TPR domain-containing protein (BT_2816) in Bacteroides thetaiotaomicron

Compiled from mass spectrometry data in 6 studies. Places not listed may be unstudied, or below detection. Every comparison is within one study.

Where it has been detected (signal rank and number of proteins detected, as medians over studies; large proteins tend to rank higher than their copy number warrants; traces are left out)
- cultured cells  no. 530 of 1900 (4 studies, 28 to 700)
- cultured cells (Bacteroides thetaiotaomicron with Agathobacter rectalis)  no. 620 of 2000 (1 study)

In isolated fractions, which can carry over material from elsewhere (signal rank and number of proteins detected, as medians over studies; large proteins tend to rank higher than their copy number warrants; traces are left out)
- cultured cells, membranes  no. 170 of 3200 (1 study)

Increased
- rokA deletion in ppGpp0 background vs ppGpp0 alone [whole cells of Bacteroides thetaiotaomicron VPI-5482]: 1.6-fold (n=6)

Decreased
- glucose-6-phosphate dehydrogenase (BT1221) deletion vs wild type [outer membrane vesicles from cultures of Bacteroides thetaiotaomicron VPI-5482]: 9.9-fold (n=5)